Proteins near TYK2 in unstimulated human MRC-5/hTERT lung fibroblasts, TurboID proximity labelling against a cytoplasmic GFP control

Human MRC-5/hTERT lung fibroblasts stably expressing TYK2 fused to TurboID were serum-starved and not treated with interferon. After a 15-minute biotin pulse, biotinylated proteins were isolated on streptavidin and compared with cells expressing a cytoplasmic TurboID-GFP control carrying a nuclear export signal. TYK2 is the Janus kinase bound to the IFNAR1 chain of the type I interferon receptor, and it partners with JAK1 in signalling.

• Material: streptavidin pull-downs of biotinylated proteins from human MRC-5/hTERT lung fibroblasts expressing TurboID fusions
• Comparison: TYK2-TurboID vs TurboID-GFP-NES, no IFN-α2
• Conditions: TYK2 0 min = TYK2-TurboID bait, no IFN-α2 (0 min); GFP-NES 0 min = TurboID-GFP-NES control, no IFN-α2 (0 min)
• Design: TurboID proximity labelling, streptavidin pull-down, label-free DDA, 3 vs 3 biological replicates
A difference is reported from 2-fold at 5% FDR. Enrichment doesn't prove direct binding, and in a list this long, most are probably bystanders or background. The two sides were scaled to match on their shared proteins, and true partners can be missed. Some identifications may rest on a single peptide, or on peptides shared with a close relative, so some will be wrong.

Of 1195 proteins compared, 207 were enriched.

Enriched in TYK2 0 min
symbol	fold_change
ITGA1	100x
ITGA2	52x
ITGA3	41x
APC	39x
MXRA8	37x
RIPK2	36x
ARHGEF10	31x
HLA-A	25x
ROBO1	24x
EIF4ENIF1	24x
DSG2	23x
VAMP5	23x
CCDC88A	22x
CD44	18x
KIRREL1	17x
PARP4	17x
NUMA1	13x
SUGP2	12x
CDC42EP3	12x
GAPVD1	11x
MCAM	11x
CSNK2A1	10x
STEAP3	10x
KIDINS220	10x
SMG7	9.9x
PLEKHG2	9.6x
ITGB1	9.6x
JUP	9.5x
TNS2	9.5x
CDC42EP2	9.2x
GPR176	8.9x
NECTIN2	8.6x
PARD3	8.2x
ZDHHC5	8.1x
PRICKLE2	7.5x
TBC1D23	7.3x
CREB3L1	7.3x
ACTN1	7.3x
ADGRA2	7.2x
FAM193A	7x
EPHA2	6.9x
SLC4A7	6.9x
RBM17	6.7x
PIH1D1	6.5x
ERVFC1-1	6.5x
PPP6R1	6.4x
ACACA	6.4x
RPL35	6.4x
WFS1	6.3x
SIPA1L1	6.2x
TCF12	6.1x
RPAP3	6x
SNAP23	5.9x
SLC3A2	5.5x
OTUD4	5.5x
ARHGAP29	5.3x
DDX46	5.3x
ARGLU1	5.1x
CDC42BPB	5x
DST	5x
SLC38A2	5x
SRRM2	4.9x
TNS3	4.8x
DLG5	4.6x
EPB41L2	4.5x
XPR1	4.5x
RALBP1	4.3x
ADD3	4x
PTPN13	4x
FRMD6	3.9x
ATP10D	3.9x
ATP2B4	3.9x
BCR	3.8x
STAB2	3.8x
PEAK1	3.7x
TAF7	3.7x
FLOT1	3.7x
REPS1	3.6x
TBC1D31	3.4x
ERBIN	3.2x
EGFR	3.2x
FERMT2	3.2x
MADD	3.1x
FILIP1L	3.1x
PPIA	3.1x
MAGED2	3x
AGO3	3x
EPB41L5	3x
XAB2	3x
AKAP13	3x
NAP1L4	3x
ADAR	2.9x
PSD3	2.8x
CAVIN1	2.8x
AHNAK2	2.8x
NUP153	2.7x
MAP1A	2.7x
PLOD1	2.7x
CAV1	2.7x
AKAP11	2.6x
PHLDB1	2.6x
BRCC3	2.6x
LRCH3	2.6x
ADD1	2.6x
IFI16	2.5x
ARHGEF17	2.5x
STAT1	2.4x
AP3D1	2.4x
CSPG4	2.4x
SPTBN1	2.4x
MCC	2.3x
SYNPO	2.3x
ANKHD1	2.3x
HDLBP	2.3x
SH3BP4	2.2x
CRYBG1	2.2x
H2AC11	2.2x
TANC1	2.1x
SHANK2	2.1x
MAP4K4	2.1x
SNTB2	2.1x
PARD3B	2.1x
BABAM2	2.1x
SPAG9	2.1x
PIK3C2A	2.1x

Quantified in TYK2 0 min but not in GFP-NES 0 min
gene	replicates_detected
TYK2	3/3
OSMR	3/3
CALCOCO1	3/3
ECD	3/3
PCDHGB5	3/3
TENM3	3/3
EFNB1	3/3
RASAL2	3/3
PAIP2	3/3
WWC2	3/3
ELFN2	3/3
CTDSP2	3/3
HLA-C	3/3
JAM3	3/3
ISG15	3/3
EFR3A	3/3
SLC4A4	3/3
NCKAP5L	3/3
NFIX	3/3
IPO9	3/3
PML	3/3
SLC9A1	3/3
SLC30A1	3/3
NT5E	3/3
ITGAV	3/3
CDC42EP4	3/3
WDR20	3/3
ITGA5	3/3
ZSWIM8	3/3
MCCC2	3/3
KDM3B	3/3
MGA	3/3
HECTD1	3/3
FAM171A1	3/3
TPR	3/3
FAT4	3/3
ITGA6	3/3
PCCB	3/3
MTMR3	3/3
KIAA0232	3/3
PCM1	3/3
CD99L2	3/3
MED23	3/3
IFT43	3/3
HIVEP2	3/3
ATF6	3/3
EIF4E	3/3
RELL1	3/3
GAD1	3/3
PHACTR2	3/3
ITGB5	3/3
RALGAPA1	3/3
TRPM4	3/3
PPFIBP2	3/3
NACAD	3/3
TNPO1	3/3
CHD6	3/3
IFFO1	3/3
DAG1	3/3
IL4R	3/3
MYO9A	3/3
NCKAP5	3/3
SLITRK6	3/3
JUNB	3/3
TASOR2	3/3
CHD4	3/3
VASN	3/3
IFI27L2	3/3
URI1	3/3
DDX20	3/3
IDO1	3/3
PRKD1	3/3
ADCY9	3/3
CEP152	3/3
NOTCH3	3/3
SCOC	3/3
GRAMD2B	3/3
CHERP	3/3
MTOR	3/3
GBP1	3/3
PTPRJ	3/3
KIAA0586	3/3

The bait TYK2 itself was detected in the TYK2 pull-downs but not in the control, alongside integrins, CD44, HLA class I, OSMR and ephrin signalling proteins (EPHA2, EFNB1). Cytoplasmic signalling and scaffold proteins such as APC, RIPK2 and ARHGEF10 are also enriched. Proximity labelling does not distinguish direct binding from nearby residence.